Title: Deoxyinosine

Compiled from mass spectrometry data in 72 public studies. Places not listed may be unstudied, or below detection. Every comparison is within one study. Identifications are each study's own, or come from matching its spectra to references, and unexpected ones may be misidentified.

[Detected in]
• feces (Homo sapiens) — 8 studies
• cecal contents (Mus musculus) — 4 studies
• heart (Mus musculus) — 3 studies
• skeletal muscle (Bos taurus) — 2 studies
• larva (Danio rerio) — 2 studies
• liver (Homo sapiens) — 2 studies
• saliva (Homo sapiens) — 2 studies
• blood plasma (Homo sapiens) — 2 studies
• feces (Mus musculus) — 2 studies
• bone marrow-derived macrophages (Mus musculus) — 2 studies
• colon contents (Mus musculus) — 2 studies
• frontal cortex (Mus musculus) — 2 studies
• right ventricle (Rattus norvegicus) — 2 studies
• eggs (Aedes albopictus) — 1 study
• MDCK cells (Canis lupus familiaris) — 1 study
• hemolymph (Cherax tenuimanus) — 1 study
• colon (Homo sapiens) — 1 study
• sputum (Homo sapiens) — 1 study
• fibroblasts (Homo sapiens) — 1 study
• blood platelets (Homo sapiens) — 1 study
• HOG cells (Homo sapiens) — 1 study
• blood (Homo sapiens) — 1 study
• fallopian tube epithelial cells (Homo sapiens) — 1 study
• ovarian cancer cells (Homo sapiens) — 1 study
• multiple myeloma cells (Homo sapiens) — 1 study
• primary tumor (Homo sapiens) — 1 study
• metastatic tumor (Homo sapiens) — 1 study
• glioblastoma cells (Homo sapiens) — 1 study
• MIA PaCa-2 cells (Homo sapiens) — 1 study
• glioma stem cells (Homo sapiens) — 1 study
• pupa (Megachile rotundata) — 1 study
• glioblastoma neurospheres (Mus musculus) — 1 study
• placenta (Mus musculus) — 1 study
• cecal contents (Mus musculus with Clostridioides difficile) — 1 study
• lung (Mus musculus) — 1 study
• skeletal muscle (Mus musculus) — 1 study
• soft tissue sarcoma (Mus musculus) — 1 study
• kidney (Mus musculus) — 1 study
• hematopoietic stem and progenitor cells (Mus musculus) — 1 study
• CD8+ T cells (Mus musculus) — 1 study
• tumor-associated myeloid cells (Mus musculus) — 1 study
• cecal contents (Mus musculus with Eggerthella lenta) — 1 study
• large intestine contents (Mus musculus) — 1 study
• large intestine contents (Mus musculus with Eggerthella lenta) — 1 study
• small intestine contents (Mus musculus) — 1 study
• small intestine contents (Mus musculus with Eggerthella lenta) — 1 study
• cultured kidney cells (Mus musculus) — 1 study
• proximal small intestine contents (Mus musculus) — 1 study
• mid small intestine contents (Mus musculus) — 1 study
• distal small intestine contents (Mus musculus) — 1 study
• liver (Mus musculus) — 1 study
• spleen (Mus musculus) — 1 study
• white adipose tissue (Mus musculus) — 1 study
• extensor digitorum longus muscle (Mus musculus) — 1 study
• soleus muscle (Mus musculus) — 1 study
• brain (Mus musculus) — 1 study
• rumen fluid (Ovis aries) — 1 study
• infected red blood cells (Plasmodium falciparum with Homo sapiens) — 1 study
• cultured cells (Porphyromonas gingivalis) — 1 study
• amniotic fluid (Rattus norvegicus) — 1 study
• hippocampus (Rattus norvegicus) — 1 study
• cultured cells (Sinorhizobium meliloti) — 1 study
• blood plasma (Tamiasciurus hudsonicus) — 1 study
• cultured cells (Toxoplasma gondii) — 1 study
• feces (microbial community with Mus musculus) — 1 study
• stool (microbial community with Homo sapiens) — 1 study
• feces (microbial community with Homo sapiens) — 1 study

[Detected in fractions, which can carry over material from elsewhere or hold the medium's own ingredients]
• cultured cells, culture medium (Eggerthella lenta) — 1 study
• cardiac fibroblasts, culture medium (Homo sapiens) — 1 study
• culture medium (Mus musculus) — 1 study

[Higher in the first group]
• intracellular metabolites of Sinorhizobium meliloti Rm2011 cells grown in M9 minimal medium with sucrose; pSymB deletion vs wild type: 2.7x (n=5)
• culture medium conditioned by activated mouse OT-I CD8+ T cells vs cell culture medium without cells, incubated for 10 h; medium after 10 h of activated T cell culture vs blank medium at 10 h: 1.7x (n=3)
• culture medium conditioned by activated mouse OT-I CD8+ T cells vs cell culture medium without cells, incubated for 48 h; medium after 48 h of activated T cell culture vs blank medium at 48 h: 1.9x (n=3)
• stool of people with primary Clostridioides difficile infection; week 4 vs week 1 after diagnosis: 2.4x (n=36)
• feces of infants and young children; age 24 months vs birth: 3.1x (n=40)
• human HOG oligodendroglioma cells expressing empty vector; BAY 2402234 vs DMSO, in empty-vector cells: 15x (n=8)
• human HOG oligodendroglioma cells expressing IDH1 R132H; BAY 2402234 vs DMSO, in IDH1 R132H cells: 9.7x (n=8)
• whole 5 dpf zebrafish larvae (pools of 10); CID661578 (10 µM, 24 h) vs DMSO: 1.8x (n=6)
• whole pupae of the alfalfa leafcutting bee Megachile rotundata; red-eye pupae vs prepupae: 4.9x (n=20)
• right ventricular free wall of adult male rats; monocrotaline with vehicle vs control: 1.6x (n=10)
• cultured human tumor cells; ginsenosides (0.25 mg/mL, 12 h) vs untreated: 1.7x (n=6)

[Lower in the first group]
• bone marrow-derived macrophages from C57BL/6J mice; ApoE knockout vs wild type, both untreated: 5.6x (n=4)
• OT-I CD8+ T cells from mouse spleen and lymph nodes, activated in culture with anti-CD3 and anti-CD28; GOT1 knockout vs wild type, activated for 24 h: 1.9x (n=3)
• luminal contents of the cecum of C57BL/6 mice; amoxicillin vs vehicle: 3.4x (n=6)
• luminal contents of the distal small intestine of C57BL/6 mice; amoxicillin vs vehicle: 5.5x (n=6)
• human stool samples; Crohn's disease vs non-IBD controls: 2.6x (n=56)
• haemolymph of captive adult Cherax tenuimanus crayfish; males vs females, both before pairing: 43x (n=5)
• kidney of adult male C57BL/6 mice; ischemia-reperfusion injury vs sham: 3.9x (n=4)
• whole pupae of the alfalfa leafcutting bee Megachile rotundata; melanized pupae vs red-eye pupae: 2.7x (n=20)